NCU01454 (Mitochondrial hydrolase), Neurospora crassa

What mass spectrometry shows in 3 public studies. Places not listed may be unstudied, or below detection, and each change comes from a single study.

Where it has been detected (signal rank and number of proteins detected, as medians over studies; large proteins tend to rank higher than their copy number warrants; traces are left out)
cultured cells — rank 1100 of 3200 (2 studies, 970 to 1200)
mycelium — rank 1300 of 3600 (1 study)
conidia — rank 1600 of 3600 (1 study)